Trypanosoma cruzi Tc00.1047053510359.330 (MSP domain-containing protein)

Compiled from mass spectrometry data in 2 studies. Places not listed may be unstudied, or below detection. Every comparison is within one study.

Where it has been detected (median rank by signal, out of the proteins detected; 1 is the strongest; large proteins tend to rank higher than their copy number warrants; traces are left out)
• amastigotes: rank 380 of 4700 (1 study)
• epimastigotes: rank 700 of 7500 (1 study)
• trypomastigotes: rank 500 of 3400 (1 study)
• cultured cells: rank 1000 of 1900 (1 study)
• cultured cells: rank 1300 of 1900 (1 study)